# IGF1 versus no IGF1 in primary human myotubes on day 5 of serum-free differentiation (1 to 350 of 701)

Myotubes were derived from CD56-enriched human vastus lateralis myoblasts in serum-free medium containing palmitate, oleate and carnitine. From the start of differentiation they received 100 ng/ml IGF1 or none. IGF1 is a myofibre-derived growth factor that promotes fusion, hypertrophy and maturation of muscle cells through PI3K-AKT signalling.

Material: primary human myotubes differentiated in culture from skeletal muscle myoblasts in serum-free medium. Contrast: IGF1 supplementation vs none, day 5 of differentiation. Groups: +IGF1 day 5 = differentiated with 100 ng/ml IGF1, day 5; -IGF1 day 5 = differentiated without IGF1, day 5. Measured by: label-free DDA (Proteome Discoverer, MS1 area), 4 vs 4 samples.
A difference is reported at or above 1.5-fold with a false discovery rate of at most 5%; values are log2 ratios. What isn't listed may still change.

Of 4795 proteins tested, 372 were higher and 329 lower in “+IGF1 day 5” than in “-IGF1 day 5”.

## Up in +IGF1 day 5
• ATP1B4 (Protein ATP1B4)  +4.0
• MYL3 (Myosin light chain 3)  +3.7
• MYL2 (Myosin regulatory light chain 2, ventricular/cardiac muscle isoform)  +3.5
• MYL1 (Myosin light chain 1/3, skeletal muscle isoform)  +3.0
• TNNI2 (Troponin I, fast skeletal muscle)  +2.9
• MACO1 (Macoilin)  +2.9
• TRAPPC9 (Trafficking protein particle complex subunit 9)  +2.8
• PFDN1 (Prefoldin subunit 1)  +2.7
• TXNDC17 (Thioredoxin domain-containing protein 17)  +2.7
• GMPR (GMP reductase 1)  +2.6
• STOM (Stomatin)  +2.5
• MYOM2 (Myomesin-2)  +2.5
• PGAM2 (Phosphoglycerate mutase 2)  +2.4
• MYOM1 (Myomesin-1)  +2.4
• C1orf198 (Uncharacterized protein C1orf198)  +2.4
• CAMK2B (Calcium/calmodulin-dependent protein kinase type II subunit beta)  +2.2
• MYL6B (Myosin light chain 6B)  +2.2
• ALPK3 (Alpha-protein kinase 3)  +2.2
• MYL11 (Myosin regulatory light chain 11)  +2.2
• PHPT1 (14 kDa phosphohistidine phosphatase)  +2.2
• MYL6 (Myosin light polypeptide 6)  +2.2
• COX15 (Heme A synthase COX15)  +2.1
• FHL3 (Four and a half LIM domains protein 3)  +2.1
• CYP27A1 (Sterol 26-hydroxylase, mitochondrial)  +2.1
• PYGM (Glycogen phosphorylase, muscle form)  +2.1
• PACSIN1 (Protein kinase C and casein kinase substrate in neurons protein 1)  +2.0
• TNNT3 (Troponin T, fast skeletal muscle)  +2.0
• DHCR24 (Delta(24)-sterol reductase)  +2.0
• GOLM2 (Protein GOLM2)  +2.0
• WWTR1 (WW domain-containing transcription regulator protein 1)  +2.0
• TNNC2 (Troponin C, skeletal muscle)  +1.9
• SMTN (Smoothelin)  +1.9
• TMEM263 (Transmembrane protein 263)  +1.9
• GM2A (Ganglioside GM2 activator)  +1.9
• MYBPC2 (Myosin-binding protein C, fast-type)  +1.9
• FKBP1A (Peptidyl-prolyl cis-trans isomerase FKBP1A)  +1.9
• CASQ2 (Calsequestrin-2)  +1.9
• HSPB2 (Heat shock protein beta-2)  +1.9
• PHYH (Phytanoyl-CoA dioxygenase, peroxisomal)  +1.9
• CSRP3 (Cysteine and glycine-rich protein 3)  +1.9
• B3GALT6 (Beta-1,3-galactosyltransferase 6)  +1.8
• IFT27 (Intraflagellar transport protein 27 homolog)  +1.8
• ANK1 (Ankyrin-1)  +1.8
• MYL4 (Myosin light chain 4)  +1.8
• MYH3 (Myosin-3)  +1.8
• CA3 (Carbonic anhydrase 3)  +1.7
• EPHB1 (Ephrin type-B receptor 1)  +1.7
• AP1S2 (AP-1 complex subunit sigma-2)  +1.7
• CRYZL1 (Quinone oxidoreductase-like protein 1)  +1.7
• RRAD (GTP-binding protein RAD)  +1.7
• MYH1 (Myosin-1)  +1.7
• PRKAA2 (5'-AMP-activated protein kinase catalytic subunit alpha-2)  +1.6
• MYBPH (Myosin-binding protein H)  +1.6
• JPT1 (Jupiter microtubule associated homolog 1)  +1.6
• DPP4 (Dipeptidyl peptidase 4)  +1.6
• SRL (Sarcalumenin)  +1.6
• LDB3 (LIM domain-binding protein 3)  +1.6
• TAOK2 (Serine/threonine-protein kinase TAO2)  +1.6
• HOMER1 (Homer protein homolog 1)  +1.6
• ARHGAP12 (Rho GTPase-activating protein 12)  +1.6
• ARMC6 (Armadillo repeat-containing protein 6)  +1.6
• LAMA5 (Laminin subunit alpha-5)  +1.6
• DCLK2 (Serine/threonine-protein kinase DCLK2)  +1.5
• TRAFD1 (TRAF-type zinc finger domain-containing protein 1)  +1.5
• LAMTOR4 (Ragulator complex protein LAMTOR4)  +1.5
• VWA5A (von Willebrand factor A domain-containing protein 5A)  +1.5
• PPP1R12B (Protein phosphatase 1 regulatory subunit 12B)  +1.5
• PSMA2 (Proteasome subunit alpha type-2)  +1.5
• FKBP14 (Peptidyl-prolyl cis-trans isomerase FKBP14)  +1.5
• TBC1D9B (TBC1 domain family member 9B)  +1.5
• ATAT1 (Alpha-tubulin N-acetyltransferase 1)  +1.5
• UBAP2 (Ubiquitin-associated protein 2)  +1.5
• EEF1A2 (Elongation factor 1-alpha 2)  +1.5
• STAC3 (SH3 and cysteine-rich domain-containing protein 3)  +1.5
• HINT3 (Adenosine 5'-monophosphoramidase HINT3)  +1.5
• TRIM54 (Tripartite motif-containing protein 54)  +1.5
• MSTO1 (Protein misato homolog 1)  +1.5
• CKMT2 (Creatine kinase S-type, mitochondrial)  +1.4
• OPTN (Optineurin)  +1.4
• ACOT1 (Acyl-coenzyme A thioesterase 1)  +1.4
• MYOM3 (Myomesin-3)  +1.4
• AIF1L (Allograft inflammatory factor 1-like)  +1.4
• THTPA (Thiamine-triphosphatase)  +1.4
• ITGB1BP2 (Integrin beta-1-binding protein 2)  +1.4
• FAM3C (Protein FAM3C)  +1.4
• PROB1 (Proline-rich basic protein 1)  +1.4
• UBA7 (Ubiquitin-like modifier-activating enzyme 7)  +1.3
• TXLNB (Beta-taxilin)  +1.3
• HSP90AB3P (Putative heat shock protein HSP 90-beta-3)  +1.3
• SLC25A46 (Mitochondrial outer membrane protein SLC25A46)  +1.3
• USP13 (Ubiquitin carboxyl-terminal hydrolase 13)  +1.3
• SH2B2 (SH2B adapter protein 2)  +1.3
• SYNPO2L (Synaptopodin 2-like protein)  +1.3
• GRPEL1 (GrpE protein homolog 1, mitochondrial)  +1.3
• NUCB1 (Nucleobindin-1)  +1.3
• TNNC1 (Troponin C, slow skeletal and cardiac muscles)  +1.3
• TNNT1 (Troponin T, slow skeletal muscle)  +1.3
• BNIP2 (BCL2/adenovirus E1B 19 kDa protein-interacting protein 2)  +1.3
• SPARC (SPARC)  +1.3
• DNAJB5 (DnaJ homolog subfamily B member 5)  +1.3
• EHBP1L1 (EH domain-binding protein 1-like protein 1)  +1.3
• SERPINF1 (Pigment epithelium-derived factor)  +1.3
• PTRHD1 (Putative peptidyl-tRNA hydrolase PTRHD1)  +1.3
• HECTD3 (E3 ubiquitin-protein ligase HECTD3)  +1.3
• FADS2 (Acyl-CoA 6-desaturase)  +1.3
• CKM (Creatine kinase M-type)  +1.3
• ARHGAP23 (Rho GTPase-activating protein 23)  +1.3
• RAB9B (Ras-related protein Rab-9B)  +1.3
• MVD (Diphosphomevalonate decarboxylase)  +1.3
• FAM50A (Protein FAM50A)  +1.3
• PDE2A (cGMP-dependent 3',5'-cyclic phosphodiesterase)  +1.3
• JPH1 (Junctophilin-1)  +1.3
• EXOC1 (Exocyst complex component 1)  +1.2
• ARPP19 (cAMP-regulated phosphoprotein 19)  +1.2
• SLC4A2 (Anion exchange protein 2)  +1.2
• AAGAB (Alpha- and gamma-adaptin-binding protein p34)  +1.2
• SHISA4 (Protein shisa-4)  +1.2
• ENO3 (Beta-enolase)  +1.2
• SMYD1 (Histone-lysine N-methyltransferase SMYD1)  +1.2
• ANKRD1 (Ankyrin repeat domain-containing protein 1)  +1.2
• MYOT (Myotilin)  +1.2
• CACNA1S (Voltage-dependent L-type calcium channel subunit alpha-1S)  +1.2
• GOLT1B (Vesicle transport protein GOT1B)  +1.2
• HSPB6 (Heat shock protein beta-6)  +1.2
• CLMP (CXADR-like membrane protein)  +1.2
• FITM1 (Fat storage-inducing transmembrane protein 1)  +1.2
• RCSD1 (CapZ-interacting protein)  +1.2
• PDCL (Phosducin-like protein)  +1.2
• SUCLG1 (Succinate--CoA ligase [ADP/GDP-forming] subunit alpha, mitochondrial)  +1.2
• SDF2 (Stromal cell-derived factor 2)  +1.2
• RPS28 (Small ribosomal subunit protein eS28)  +1.2
• AFAP1L1 (Actin filament-associated protein 1-like 1)  +1.2
• TXN2 (Thioredoxin, mitochondrial)  +1.2
• LMOD3 (Leiomodin-3)  +1.2
• EIF1 (Eukaryotic translation initiation factor 1)  +1.2
• STBD1 (Starch-binding domain-containing protein 1)  +1.2
• GPR107 (Protein GPR107)  +1.2
• RBM24 (RNA-binding protein 24)  +1.1
• SDF2L1 (Stromal cell-derived factor 2-like protein 1)  +1.1
• PRKAB2 (5'-AMP-activated protein kinase subunit beta-2)  +1.1
• CHCHD2P9 (Putative coiled-coil-helix-coiled-coil-helix domain-containing protein CHCHD2P9, mitochondrial)  +1.1
• BIN1 (Myc box-dependent-interacting protein 1)  +1.1
• FABP3 (Fatty acid-binding protein, heart)  +1.1
• AGRN (Agrin)  +1.1
• SSPN (Sarcospan)  +1.1
• FDFT1 (Squalene synthase)  +1.1
• RUVBL1 (RuvB-like 1)  +1.1
• PARK7 (Parkinson disease protein 7)  +1.1
• GLRX (Glutaredoxin-1)  +1.1
• DCAKD (Dephospho-CoA kinase domain-containing protein)  +1.1
• FABP5 (Fatty acid-binding protein 5)  +1.1
• HLA-H (Putative HLA class I histocompatibility antigen, alpha chain H)  +1.1
• TMOD1 (Tropomodulin-1)  +1.1
• HSD17B7 (3-keto-steroid reductase/17-beta-hydroxysteroid dehydrogenase 7)  +1.1
• VASP (Vasodilator-stimulated phosphoprotein)  +1.1
• PLXNB2 (Plexin-B2)  +1.1
• DHX29 (ATP-dependent RNA helicase DHX29)  +1.1
• LMBRD2 (G-protein coupled receptor-associated protein LMBRD2)  +1.1
• HGH1 (Protein HGH1 homolog)  +1.1
• DCLK1 (Serine/threonine-protein kinase DCLK1)  +1.1
• HYPK (Huntingtin-interacting protein K)  +1.1
• FDPS (Farnesyl pyrophosphate synthase)  +1.1
• MYH7 (Myosin-7)  +1.1
• CACNB1 (Voltage-dependent L-type calcium channel subunit beta-1)  +1.1
• MVK (Mevalonate kinase)  +1.1
• VIRMA (Protein virilizer homolog)  +1.0
• KATNB1 (Katanin p80 WD40 repeat-containing subunit B1)  +1.0
• MRPL28 (Large ribosomal subunit protein bL28m)  +1.0
• KLHL40 (Kelch-like protein 40)  +1.0
• TPM2 (Tropomyosin beta chain)  +1.0
• ESF1 (ESF1 homolog)  +1.0
• ACSL1 (Long-chain-fatty-acid--CoA ligase 1)  +1.0
• PTPN12 (Tyrosine-protein phosphatase non-receptor type 12)  +1.0
• KLHL22 (Kelch-like protein 22)  +1.0
• PREPL (Prolyl endopeptidase-like)  +1.0

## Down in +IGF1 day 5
• CASP9 (Caspase-9)  -3.2
• MELTF (Melanotransferrin)  -2.6
• TFPI2 (Tissue factor pathway inhibitor 2)  -2.5
• MNAT1 (CDK-activating kinase assembly factor MAT1)  -2.4
• GREM1 (Gremlin-1)  -2.3
• RECK (Reversion-inducing cysteine-rich protein with Kazal motifs)  -2.3
• NTN4 (Netrin-4)  -2.2
• DICER1 (Endoribonuclease Dicer)  -2.2
• EML3 (Echinoderm microtubule-associated protein-like 3)  -2.1
• PPL (Periplakin)  -2.1
• TNXB (Tenascin-X)  -2.0
• RAPGEF6 (Rap guanine nucleotide exchange factor 6)  -1.9
• SPIN1 (Spindlin-1)  -1.9
• BNIP3L (BCL2/adenovirus E1B 19 kDa protein-interacting protein 3-like)  -1.9
• CCDC80 (Coiled-coil domain-containing protein 80)  -1.9
• TIMP3 (Metalloproteinase inhibitor 3)  -1.9
• ALDH2 (Aldehyde dehydrogenase, mitochondrial)  -1.9
• BLOC1S4 (Biogenesis of lysosome-related organelles complex 1 subunit 4)  -1.8
• BST1 (ADP-ribosyl cyclase/cyclic ADP-ribose hydrolase 2)  -1.8
• EGFR (Epidermal growth factor receptor)  -1.8
• KRT19 (Keratin, type I cytoskeletal 19)  -1.8
• CCN1 (CCN family member 1)  -1.8
• AKAP11 (A-kinase anchor protein 11)  -1.7
• TXLNG (Gamma-taxilin)  -1.7
• GTF3C4 (General transcription factor 3C polypeptide 4)  -1.7
• PIP5K1A (Phosphatidylinositol 4-phosphate 5-kinase type-1 alpha)  -1.7
• CDK1 (Cyclin-dependent kinase 1)  -1.7
• EFEMP2 (EGF-containing fibulin-like extracellular matrix protein 2)  -1.7
• RNASET2 (Ribonuclease T2)  -1.7
• WNT5A (Protein Wnt-5a)  -1.7
• SLC16A2 (Monocarboxylate transporter 8)  -1.6
• ABCC4 (ATP-binding cassette sub-family C member 4)  -1.6
• ANXA10 (Annexin A10)  -1.6
• SYNE2 (Nesprin-2)  -1.6
• MOB3A (MOB kinase activator 3A)  -1.5
• UBE2E2 (Ubiquitin-conjugating enzyme E2 E2)  -1.5
• STAG2 (Cohesin subunit SA-2)  -1.5
• ANPEP (Aminopeptidase N)  -1.5
• SLC44A1 (Choline transporter-like protein 1)  -1.4
• FGF2 (Fibroblast growth factor 2)  -1.4
• ACOX3 (Peroxisomal acyl-coenzyme A oxidase 3)  -1.4
• PTGFRN (Prostaglandin F2 receptor negative regulator)  -1.4
• CDK5 (Cyclin-dependent kinase 5)  -1.4
• ALDH1A3 (Retinaldehyde dehydrogenase 3)  -1.4
• ATP6V0A4 (V-type proton ATPase 116 kDa subunit a 4)  -1.4
• ADH1B (All-trans-retinol dehydrogenase [NAD(+)] ADH1B)  -1.4
• BLTP2 (Bridge-like lipid transfer protein family member 2)  -1.4
• TTC13 (Tetratricopeptide repeat protein 13)  -1.4
• POGZ (Pogo transposable element with ZNF domain)  -1.4
• SNX9 (Sorting nexin-9)  -1.3
• DHX16 (Pre-mRNA-splicing factor ATP-dependent RNA helicase DHX16)  -1.3
• SUPT6H (Transcription elongation factor SPT6)  -1.3
• MOXD1 (DBH-like monooxygenase protein 1)  -1.3
• MXRA8 (Matrix remodeling-associated protein 8)  -1.3
• CTNNAL1 (Alpha-catulin)  -1.3
• NT5E (5'-nucleotidase)  -1.3
• PCYOX1L (Prenylcysteine oxidase 1-like)  -1.3
• KRT7 (Keratin, type II cytoskeletal 7)  -1.3
• AHCTF1 (Protein ELYS)  -1.2
• TRIOBP (TRIO and F-actin-binding protein)  -1.2
• ENG (Endoglin)  -1.2
• CD9 (CD9 antigen)  -1.2
• NDRG1 (Protein NDRG1)  -1.2
• TCEA1 (Transcription elongation factor A protein 1)  -1.2
• ALPL (Alkaline phosphatase, tissue-nonspecific isozyme)  -1.2
• DCTPP1 (dCTP pyrophosphatase 1)  -1.2
• WARS2 (Tryptophan--tRNA ligase, mitochondrial)  -1.2
• ACAD9 (Complex I assembly factor ACAD9, mitochondrial)  -1.2
• LPCAT1 (Lysophosphatidylcholine acyltransferase 1)  -1.2
• LPCAT2 (Lysophosphatidylcholine acyltransferase 2)  -1.2
• NLRX1 (NLR family member X1)  -1.2
• HNMT (Histamine N-methyltransferase)  -1.2
• MACROH2A1 (Core histone macro-H2A.1)  -1.2
• PCOLCE (Procollagen C-endopeptidase enhancer 1)  -1.2
• PPOX (Protoporphyrinogen oxidase)  -1.1
• GNAI1 (Guanine nucleotide-binding protein G(i) subunit alpha-1)  -1.1
• TMT1B (Thiol S-methyltransferase TMT1B)  -1.1
• FTH1 (Ferritin heavy chain)  -1.1
• OGFR (Opioid growth factor receptor)  -1.1
• SQOR (Sulfide:quinone oxidoreductase, mitochondrial)  -1.1
• ALKBH5 (RNA demethylase ALKBH5)  -1.1
• CDH13 (Cadherin-13)  -1.1
• H1-3 (Histone H1.3)  -1.1
• VMA21 (Vacuolar ATPase assembly integral membrane protein VMA21)  -1.1
• WIPF1 (WAS/WASL-interacting protein family member 1)  -1.1
• TAB2 (TGF-beta-activated kinase 1 and MAP3K7-binding protein 2)  -1.1
• MGST1 (Microsomal glutathione S-transferase 1)  -1.1
• MYBPC1 (Myosin-binding protein C, slow-type)  -1.1
• DCN (Decorin)  -1.1
• CAPN5 (Calpain-5)  -1.1
• ALDH3B1 (Aldehyde dehydrogenase family 3 member B1)  -1.1
• CSRP2 (Cysteine and glycine-rich protein 2)  -1.1
• NAV2 (Neuron navigator 2)  -1.1
• AGAP3 (Arf-GAP with GTPase, ANK repeat and PH domain-containing protein 3)  -1.1
• SOD2 (Superoxide dismutase [Mn], mitochondrial)  -1.1
• H2AC20 (Histone H2A type 2-C)  -1.1
• HSD3B7 (3 beta-hydroxysteroid dehydrogenase type 7)  -1.1
• RAC2 (Ras-related C3 botulinum toxin substrate 2)  -1.0
• CD59 (CD59 glycoprotein)  -1.0
• TK2 (Thymidine kinase 2, mitochondrial)  -1.0
• RANBP10 (Ran-binding protein 10)  -1.0
• PXDN (Peroxidasin homolog)  -1.0
• HMGB2 (High mobility group protein B2)  -1.0
• UBE2F (NEDD8-conjugating enzyme UBE2F)  -1.0
• H1-2 (Histone H1.2)  -1.0
• RAD21 (Double-strand-break repair protein rad21 homolog)  -1.0
• SLC44A2 (Choline transporter-like protein 2)  -1.0
• GLUL (Glutamine synthetase)  -1.0
• GGT5 (Glutathione hydrolase 5 proenzyme)  -1.0
• H1-4 (Histone H1.4)  -1.0
• NAGA (Alpha-N-acetylgalactosaminidase)  -1.0
• CNOT7 (CCR4-NOT transcription complex subunit 7)  -1.0
• ARMC10 (Armadillo repeat-containing protein 10)  -1.0
• ANP32E (Acidic leucine-rich nuclear phosphoprotein 32 family member E)  -1.0
• RAB43 (Ras-related protein Rab-43)  -1.0
• SLFN5 (Schlafen family member 5)  -1.0
• PSMF1 (Proteasome inhibitor PI31 subunit)  -1.0
• SP100 (Nuclear autoantigen Sp-100)  -1.0
• SENP3 (Sentrin-specific protease 3)  -1.0
• RNF40 (E3 ubiquitin-protein ligase BRE1B)  -1.0
• MFAP1 (Microfibrillar-associated protein 1)  -1.0
• H2AC21 (Histone H2A type 2-B)  -1.0
• NFYC (Nuclear transcription factor Y subunit gamma)  -1.0
• NRP1 (Neuropilin-1)  -0.9
• HMGA1 (High mobility group protein HMG-I/HMG-Y)  -0.9
• NR3C1 (Glucocorticoid receptor)  -0.9
• SASH1 (SAM and SH3 domain-containing protein 1)  -0.9
• DNAH8 (Dynein axonemal heavy chain 8)  -0.9
• PDP1 ([Pyruvate dehydrogenase [acetyl-transferring]]-phosphatase 1, mitochondrial)  -0.9
• PTTG1IP (Pituitary tumor-transforming gene 1 protein-interacting protein)  -0.9
• MEST (Mesoderm-specific transcript homolog protein)  -0.9
• COX6A1 (Cytochrome c oxidase subunit 6A1, mitochondrial)  -0.9
• ALG11 (GDP-Man:Man(3)GlcNAc(2)-PP-Dol alpha-1,2-mannosyltransferase)  -0.9
• FUCA1 (Tissue alpha-L-fucosidase)  -0.9
• ATP2B4 (Plasma membrane calcium-transporting ATPase 4)  -0.9
• SHFL (Shiftless antiviral inhibitor of ribosomal frameshifting protein)  -0.9
• H2AZ2 (Histone H2A.V)  -0.9
• HDAC4 (Histone deacetylase 4)  -0.9
• KRT18 (Keratin, type I cytoskeletal 18)  -0.9
• NMI (N-myc-interactor)  -0.9
• PRPF38A (Pre-mRNA-splicing factor 38A)  -0.9
• LPAR1 (Lysophosphatidic acid receptor 1)  -0.9
• GNB4 (Guanine nucleotide-binding protein subunit beta-4)  -0.9
• MOB2 (MOB kinase activator 2)  -0.9
• FMC1 (Protein FMC1 homolog)  -0.9
• HDAC1 (Histone deacetylase 1)  -0.9
• RRP1 (Ribosomal RNA processing protein 1 homolog A)  -0.9
• TNFRSF10B (Tumor necrosis factor receptor superfamily member 10B)  -0.9
• EGLN1 (Egl nine homolog 1)  -0.9
• FCGRT (IgG receptor FcRn large subunit p51)  -0.9
• CTSB (Cathepsin B)  -0.9
• BPGM (Bisphosphoglycerate mutase)  -0.9
• NIBAN1 (Protein Niban 1)  -0.9
• HEATR1 (HEAT repeat-containing protein 1)  -0.9
• DPYSL3 (Dihydropyrimidinase-related protein 3)  -0.9
• RUNX1 (Runt-related transcription factor 1)  -0.9
• AK5 (Adenylate kinase isoenzyme 5)  -0.9
• STXBP1 (Syntaxin-binding protein 1)  -0.9
• RAB11A (Ras-related protein Rab-11A)  -0.9
• APOOL (MICOS complex subunit MIC27)  -0.9
• AKAP12 (A-kinase anchor protein 12)  -0.9
• CAV1 (Caveolin-1)  -0.9
• FUCA2 (Plasma alpha-L-fucosidase)  -0.9
• CD109 (CD109 antigen)  -0.9
• NUP133 (Nuclear pore complex protein Nup133)  -0.8
• BABAM1 (BRISC and BRCA1-A complex member 1)  -0.8
• H2BC18 (Histone H2B type 2-F)  -0.8
• TRMT5 (tRNA (guanine(37)-N(1))-methyltransferase)  -0.8
• MYLK (Myosin light chain kinase, smooth muscle)  -0.8
• RBBP5 (Retinoblastoma-binding protein 5)  -0.8
• IARS1 (Isoleucine--tRNA ligase, cytoplasmic)  -0.8
• H3-3A (Histone H3.3)  -0.8
• ALDH6A1 (Methylmalonate-semialdehyde/malonate-semialdehyde dehydrogenase [acylating], mitochondrial)  -0.8
• INTS5 (Integrator complex subunit 5)  -0.8
• CYBRD1 (Plasma membrane ascorbate-dependent reductase CYBRD1)  -0.8

Myosin light chains (MYL1, MYL2, MYL3, MYL6B, MYL11), myomesins 1 and 2, fast troponins, and the muscle glycolytic and glycogen enzymes PGAM2 and PYGM are higher with IGF1. The sterol enzymes DHCR24, MVD and CYP27A1 also rise. Lower levels of CDK1, EGFR, histone H3.3 and of fibroblast-type matrix and signalling proteins such as gremlin-1, TIMP3, CCN1 and tenascin-X point to fewer proliferating or non-fused cells in the IGF1 cultures.